== Mus musculus Oxsm (3-oxoacyl-[acyl-carrier-protein] synthase, mitochondrial) [Q9D404] ==

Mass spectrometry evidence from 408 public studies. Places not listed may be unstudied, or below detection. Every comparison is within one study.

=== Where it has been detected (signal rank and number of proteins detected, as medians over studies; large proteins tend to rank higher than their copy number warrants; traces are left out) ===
sperm: #410 of 4200 (3 studies, 280 to 670)
tendon: #550 of 2300 (1 study)
cardiomyocytes: #830 of 3900 (2 studies, 670 to 990)
right ventricle: #940 of 4800 (4 studies, 830 to 3200)
left ventricle: #970 of 4700 (6 studies, 850 to 3200)
Hepa 1-6 cells: #1300 of 7800 (1 study)
left atrium: #1100 of 5300 (2 studies, 920 to 1400)
right atrium: #1200 of 5500 (2 studies, 1100 to 1400)
heart infarct border zone: #940 of 2900 (1 study)
brown adipose tissue: #1200 of 4600 (9 studies, middle half 1100 to 1400)
round spermatids: #1400 of 6100 (2 studies, 930 to 1900)
immortalized bone marrow-derived macrophages: #1100 of 3500 (3 studies, 990 to 2600)
corpus callosum: #1200 of 4500 (1 study)
heart left ventricle: #1000 of 3200 (6 studies, 720 to 2100)
adipose tissue: #1500 of 6500 (1 study)
primary hepatocytes: #1400 of 4900 (2 studies, 1100 to 1700)
liver: #1400 of 4800 (85 studies, middle half 1200 to 1700)
intestinal epithelial cells: #1800 of 7300 (1 study)
heart: #1300 of 3700 (29 studies, middle half 990 to 1600)
colon epithelium (Mus musculus with Citrobacter rodentium): #1700 of 6300 (1 study)
dentate gyrus: #1500 of 4700 (1 study)
skeletal muscle fibers: #970 of 1800 (1 study)
bone marrow inflammatory monocytes: #1800 of 6700 (1 study)
hepatocytes: #1400 of 3900 (5 studies, 600 to 2400)
quadriceps muscle: #1600 of 4700 (2 studies, 1300 to 1800)
peritoneal macrophages: #2000 of 6800 (1 study)
soleus muscle: #1700 of 4800 (5 studies, 1300 to 2500)
kidney: #1800 of 5100 (25 studies, middle half 1500 to 2000)
cortex: #2100 of 6700 (1 study)
liver-recruited macrophages: #1800 of 4600 (1 study)
colon epithelial cells: #2000 of 5800 (4 studies, 1100 to 2700)
splenic red pulp macrophages: #2100 of 6400 (1 study)
alveolar type 2 cells: #1700 of 3700 (1 study)
peritoneal mast cells: #1900 of 4700 (1 study)
gonadal adipose tissue: #2200 of 6400 (1 study)
spinal cord macrophages: #2500 of 8400 (1 study)
rectus femoris muscle: #1400 of 2700 (1 study)
kidney tubules: #2200 of 6100 (2 studies, 2100 to 2300)
tibialis anterior muscle: #1400 of 2400 (2 studies, 1100 to 1600)
muscle: #1700 of 3500 (1 study)
γδT17 cells: #2300 of 6100 (1 study)
cecum: #1900 of 4200 (1 study)
nucleus accumbens: #2200 of 5400 (1 study)
colon: #2600 of 7500 (5 studies, 1900 to 4300)
ovary: #2600 of 6900 (2 studies, 2500 to 2700)
hepatoma cells: #2900 of 8600 (1 study)
testis: #2400 of 5900 (5 studies, 1800 to 5200)
large intestine: #2700 of 7300 (1 study)
pancreas: #2700 of 7400 (2 studies, 2600 to 2800)
hematopoietic progenitor cells: #2600 of 6600 (1 study)
osteoclasts: #1900 of 3400 (1 study)
pancreatic islets: #2700 of 7200 (4 studies, 2200 to 3800)
visceral adipose tissue: #2600 of 6300 (2 studies, 2300 to 2900)
subcutaneous white adipose tissue: #2500 of 6100 (3 studies, 2200 to 2600)
peritoneal exudate cells: #2300 of 4700 (1 study)
C2C12 myotubes: #2300 of 4700 (2 studies, 1600 to 3000)
E0771 cells: #2600 of 6000 (1 study)
subcutaneous adipose tissue: #2700 of 6200 (2 studies, 2500 to 2900)
epididymal white adipose tissue: #2700 of 6200 (3 studies, 2300 to 3600)
gonadal white adipocytes: #3000 of 7600 (1 study)
natural killer cells: #2300 of 4600 (2 studies, 2000 to 2600)
skeletal muscle: #2100 of 3700 (10 studies, middle half 1900 to 2400)
thalamus: #3200 of 8800 (1 study)
paw skin: #2900 of 6900 (2 studies, 1300 to 4400)
distal colon: #2700 of 6000 (1 study)
astrocytes: #2900 of 6800 (2 studies, 2700 to 3100)
B cells: #2900 of 6800 (2 studies, 2500 to 3200)
gastrocnemius muscle: #2100 of 3400 (5 studies, 1200 to 2300)
CD4+ T cells: #3000 of 7100 (5 studies, 2300 to 4100)
microglia: #2800 of 6300 (7 studies, 1900 to 3500)
lung fibroblasts: #3000 of 7100 (1 study)
proximal colon: #2700 of 5900 (1 study)
diaphragm: #2800 of 6100 (1 study)
lung: #2800 of 6300 (13 studies, middle half 2400 to 3300)
hippocampus: #2700 of 5800 (17 studies, middle half 2600 to 3300)
prefrontal cortex: #2900 of 6300 (2 studies)
cerebral cortex: #3000 of 6700 (8 studies, middle half 2800 to 3300)
forebrain: #3200 of 7600 (1 study)
naive CD8+ T cells: #2500 of 4700 (2 studies, 2300 to 2800)
cancer-associated fibroblasts: #2700 of 5500 (1 study)
hypothalamus: #2900 of 6200 (6 studies, 920 to 4100)
kidney medullary cells: #2400 of 4200 (1 study)
spleen T cells: #2200 of 3300 (1 study)
spinal cord: #2800 of 5300 (2 studies, 2000 to 3500)
Hoxb8-derived macrophages: #2800 of 5100 (2 studies, 2600 to 3000)
frontal cortex: #2500 of 4200 (1 study)
brain endothelial cells: #2800 of 4900 (4 studies, 2100 to 4300)
jejunum: #3500 of 7600 (2 studies, 2700 to 4300)
intestine: #2900 of 5300 (2 studies, 1400 to 4400)
Paneth cells: #2700 of 4600 (1 study)
preosteoclasts: #3000 of 5600 (1 study)
thoracic aorta: #3600 of 7900 (1 study)
marginal zone B cells: #2800 of 4900 (1 study)
AML cells: #3000 of 5600 (1 study)
splenic marginal zone B cells: #2800 of 4900 (1 study)
cultured microglia: #3400 of 7000 (1 study)
submandibular gland: #2400 of 3600 (1 study)
CD8+ T cells: #3400 of 6900 (8 studies, middle half 3000 to 4000)
aorta: #2800 of 4600 (2 studies, 2700 to 2900)
Paneth cells (Mus musculus with Salmonella enterica): #2800 of 4600 (1 study)
spleen: #3500 of 7000 (10 studies, middle half 3100 to 4100)
small intestine: #3300 of 6000 (2 studies, 3200 to 3400)
sublingual gland: #2600 of 3900 (1 study)
striatum: #3200 of 5700 (5 studies, 2900 to 5500)
small intestine epithelium: #3000 of 4900 (1 study)
nucleus pulposus: #2800 of 4300 (1 study)
fibroblasts: #3800 of 7900 (1 study)
activated splenocytes: #3100 of 5000 (1 study)
lung adenocarcinoma cells: #3200 of 5500 (1 study)
alveolar macrophages: #2800 of 4000 (1 study)
pancreatic cancer organoids: #3200 of 5100 (1 study)
glomeruli: #4400 of 9700 (1 study)
bone marrow-derived macrophages: #3500 of 6300 (5 studies, 2200 to 4300)
BV-2 cells: #4000 of 8100 (1 study)
femur: #3500 of 6200 (1 study)
RAW264.7 cells: #3100 of 4900 (1 study)
glomerulus: #2900 of 4200 (3 studies, 2700 to 3600)
brain: #3500 of 6000 (26 studies, middle half 2700 to 3900)
C2C12 cells: #3600 of 6100 (2 studies, 2800 to 4300)
MIN6 cells: #4200 of 8300 (1 study)
cortical neurons: #4300 of 8600 (1 study)
pericytes: #3300 of 5000 (1 study)
spleen B cells: #3600 of 5900 (2 studies, 2900 to 4200)
colon (Mus musculus with Citrobacter rodentium): #3200 of 4700 (1 study)
IMG microglial cells: #4100 of 7700 (2 studies, 3800 to 4400)
dorsal root ganglion: #4200 of 7900 (3 studies, 3000 to 4300)
embryonic stem cells: #3500 of 5500 (2 studies, 2300 to 4700)
cerebellum: #3700 of 6000 (3 studies, 3100 to 4500)
mini-oocytes: #3700 of 6000 (1 study)
intestinal organoids: #3500 of 5300 (2 studies, 3000 to 4000)
T cells: #4000 of 6800 (2 studies, 3800 to 4100)
sciatic nerve: #4100 of 7000 (3 studies, 3800 to 4300)
blood progenitor cells: #4400 of 8300 (1 study)
ileum: #3800 of 6100 (1 study)
N9 microglia: #3900 of 6300 (1 study)
embryonic fibroblasts: #4400 of 8000 (6 studies, 3300 to 5100)
activated B cells: #4400 of 7800 (2 studies, 4000 to 4700)
hippocampal neurons: #4300 of 7300 (2 studies, 4200 to 4400)
cortical astrocytes: #4100 of 6500 (1 study)
stomach: #4400 of 7700 (3 studies, 3500 to 5500)
spermatocytes: #4200 of 7000 (1 study)
cytotoxic T cells: #4200 of 6800 (3 studies, 4100 to 4300)
blood myeloid cells: #4100 of 6000 (1 study)
thymus: #4700 of 7900 (2 studies, 3900 to 5600)
ML-1 cells: #4400 of 7000 (1 study)
retina: #4600 of 7500 (2 studies, 4400 to 4800)
Th2 cells: #4500 of 7100 (1 study)
neuroblastoma tumor: #5000 of 8200 (2 studies, 3700 to 6400)
lymph node T cells: #4700 of 7000 (1 study)
spermatogonia: #5000 of 7300 (1 study)
spinal cord stem cell cultures: #5300 of 7700 (1 study)
kidney glomerulus: #5700 of 8800 (1 study)
primary neurons: #6100 of 9200 (1 study)

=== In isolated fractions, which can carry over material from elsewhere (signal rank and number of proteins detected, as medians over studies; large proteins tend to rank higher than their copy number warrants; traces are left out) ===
brown adipose tissue, mitochondria: #280 of 1300 (4 studies, 98 to 800)
heart, mitochondria: #450 of 2400 (2 studies, 410 to 480)
liver, mitochondria: #430 of 1900 (2 studies, 390 to 480)
kidney, mitochondria: #400 of 1600 (1 study)
heart left ventricle, soluble fraction: #1300 of 5500 (1 study)
bone marrow, membranes: #1600 of 8500 (1 study)
liver, cytoplasm: #1500 of 6600 (1 study)
heart, membranes: #1400 of 4900 (1 study)
brain microvessels, microvascular fragments: #2000 of 9100 (1 study)

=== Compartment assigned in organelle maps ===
mitochondrion: liver

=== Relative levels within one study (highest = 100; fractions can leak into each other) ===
brown adipose tissue mitochondria 100, liver mitochondria 44, kidney mitochondria 44, heart mitochondria 32
right ventricle 100, left ventricle 98, left atrium 50, right atrium 49
liver 100, kidney 68, brain 33
lung 100, kidney 76, spleen 13, thymus 5
liver 100, kidney 71, brain 34
heart 100, kidney 42, liver 39, skeletal muscle 31, down to bone marrow 9
paw skin 100, dorsal spinal cord 44, sciatic nerve 21, dorsal root ganglion 18

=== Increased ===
brain of C57BL/6J mice; 4 weeks vs 1 week of age: 1.9-fold (n=9)
isolated colonic epithelial cells of mice; Citrobacter rodentium infection (14 days) vs uninfected, in Dhps floxed mice: 2.4-fold (n=4)
gastrocnemius muscle of adult male mice; COX10 knockout vs wild type: 1.6-fold (n=3)
cultured mouse keratinocytes co-cultured with dermal fibroblasts; Foxn1 overexpression vs GFP control, both in hypoxia: 2.2-fold
kidney of C57BL/6J mice; 4 weeks vs 1 week of age: 3.1-fold (n=10)
liver of C57BL/6J mice; 4 weeks vs 1 week of age: 1.6-fold (n=10)
cultured NG2-positive pericytes from mouse skin; siRNA knockdown vs negative control siRNA: 1.5-fold (n=3)
primary hepatocytes isolated from liver of adult male C57BL/6NTac mice and 2D-cultured vs liver of adult male C57BL/6NTac mice; 24 h 2D culture of primary hepatocytes vs whole liver: 2.9-fold (n=8)
RAW264.7-Dox-Cas9 mouse macrophage cells with Cas9 induced by doxycycline; Psmb7 knockout vs ROSA control knockout, both stimulated with LPS: 1.7-fold (n=3)
sorted male germ cells from mouse testis; zygotene vs leptotene spermatocytes: 1.6-fold (n=3)
sorted male germ cells from mouse testis; early pachytene vs zygotene spermatocytes: 2.3-fold (n=3)
subcutaneous white adipose tissue of male C57BL/6J mice; cold (5 °C) vs thermoneutral (30 °C), 3 weeks: 1.9-fold (n=5)

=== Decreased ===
primary B cells from mouse lymph nodes, activated in culture; LPS + IL-4 stimulation vs naive: 2.1-fold (n=3)
primary B cells from mouse lymph nodes; activated vs naive: 3.8-fold (n=3)
CD19+ B cells sorted from lymph nodes of adult C57BL/6 mice; LPS and IL-4 (24 h) vs naive: 1.9-fold (n=3)
B cells purified from lymph nodes of adult C57BL/6 mice; anti-CD40 + IL-4 (40 h) vs naive: 2.7-fold (n=3)
B cells purified from lymph nodes of adult C57BL/6 mice; anti-IgM + anti-CD40 (40 h) vs naive: 1.8-fold (n=3)
B cells purified from lymph nodes of adult C57BL/6 mice; anti-IgM + anti-CD40 + IL-4 (40 h) vs naive: 1.9-fold (n=3)
B cells purified from lymph nodes of adult C57BL/6 mice; anti-IgM + IL-4 (40 h) vs naive: 2.1-fold (n=3)
cytoplasmic fraction of bone marrow cells from INR leukemic mice co-cultured with bone marrow endothelial cells; Compound 27 Elovl1 inhibitor (5 days) vs vehicle: 1.6-fold (n=3)
sorted CD45-intermediate B220-intermediate IgM-negative pro- and pre-B cell precursors from bone marrow of mice; leukemia with heterozygous mutant IL7R vs control pro/pre-B cells: 1.6-fold (n=3)
mitochondria isolated from immortalized mouse brown adipocytes differentiated in culture; Mtch2 siRNA knockdown vs control siRNA: 1.6-fold (n=4)
CD8+ T cells from wild-type mice; CD3/CD28 stimulation for 48 h vs not stimulated, Foxk1 knockout: 2.7-fold (n=4)
EpCAM+ colonic epithelial cells sorted from distal colon of C57BL/6 mice; wild-type C. rodentium-attached cells (6 dpi) vs uninfected: 1.6-fold (n=3)
EpCAM+ colonic epithelial cells sorted from distal colon of C57BL/6 mice; CRM12 C. rodentium-attached cells (6 dpi) vs uninfected: 1.4-fold (n=3)
in vitro activated cytotoxic T lymphocytes from mouse, maintained in IL-2; Usp30 knockout vs wild type, both restimulated with anti-CD3 for 4.5 h: 3.3-fold (n=4)
epididymal visceral white adipose tissue of mice; 4 weeks high-fat diet then 4 weeks chow vs 8 weeks regular chow: quantified only in chow 8 wk (n=5)
hearts of mice; Rbm20-R636Q homozygous (DCM) vs wild type, both given PBS: 1.3-fold (n=4)
NP-40 soluble fraction of left ventricles of 14-17 week old mice; Rbm20 P635L knock-in vs wild type: 1.8-fold (n=6)
NP-40 soluble fraction of left ventricles of 14-17 week old mice; Rbm20 R636Q knock-in vs wild type: 2-fold (n=6)
immortalized adult-derived mouse microglial (IMG) cells; LPS (24 h) vs untreated, in Kdm5b knockout cells: 1.6-fold (n=3)
intestinal epithelial cells isolated from the colon of mice; wild-type Citrobacter rodentium infection vs uninfected: 1.4-fold (n=2)
kidney of adult mice; unilateral ureteral obstruction vs sham operation: quantified only in Sham (n=5)
liver of male C57BL/6 mice; CCl4 vs olive oil control: 1.3-fold (n=3)
livers of adult female mice after 24 h fasting; hepatocyte Tsc1 knockout vs wild type: 1.3-fold (n=4)
livers of adult female mice after 24 h fasting; hepatocyte Tsc1 knockout with RagA GTP vs wild type: 1.6-fold (n=4)
liver of mice; advanced NASH (fibrotic) vs normal: 1.5-fold (n=8)
quiescent primary lung fibroblasts from mice, grown to confluence in culture; 450 mOsm/l medium vs 350 mOsm/l control, both at 37 °C: 1.6-fold (n=2)
cultured primary mouse mast cells; IgE and IL-4 vs untreated: 1.8-fold (n=4)
cultured primary mouse mast cells; IL-4 and IL-33 vs untreated: 2.5-fold (n=4)
cultured primary mouse mast cells; IgE, IL-4 and IL-33 vs untreated: 1.9-fold (n=4)
oocytes isolated from mouse ovaries; postnatal day 5 vs day 2: quantified only in P2 (n=6)
sperm from the cauda epididymis of 8-week-old male mice; Tmem232 knockout vs wild type: 1.9-fold (n=3)

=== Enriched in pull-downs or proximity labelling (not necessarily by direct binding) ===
acyl-biotin exchange pull-downs from immortalized mouse bone marrow-derived macrophages; hydroxylamine-treated vs no-hydroxylamine control, untreated cells: 6.9-fold (n=3)
acyl-biotin exchange pull-downs from immortalized mouse bone marrow-derived macrophages; hydroxylamine-treated vs no-hydroxylamine control, LPS-stimulated cells: 5.6-fold (n=3)
streptavidin pull-downs of APEX2-biotinylated proteins from the substantia nigra pars compacta of adult mice with Anxa1-Cre-targeted dopamine neurons; Anxa1-Cre APEX2 pull-down vs Cre-negative control, Lrrk2 G2019S vehicle: quantified only in G2019S vehicle (n=3)

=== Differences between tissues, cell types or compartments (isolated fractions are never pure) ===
Mus musculus; dorsal spinal cord vs dorsal root ganglia: 2.3-fold higher (n=6)
Mus musculus mitochondria; heart vs brown adipose tissue: 2.8-fold lower (n=5)
Mus musculus; kidney vs brain: 2.1-fold higher (n=2)
heart tissue of mice; left atrium vs left ventricle: 1.9-fold lower (n=3)
Mus musculus; liver vs brain: 3.1-fold higher (n=2)
Mus musculus; liver vs brain: 2.9-fold higher (n=2)
Mus musculus nuclear extract; lung vs liver, ZT10: 3.9-fold lower (n=3)
Mus musculus; sorted mast cells vs total peritoneal exudate cells: 2.2-fold higher (n=6)
heart tissue of mice; right atrium vs right ventricle: 2-fold lower (n=3)
Mus musculus; thymus vs spleen: 2.9-fold lower (n=3)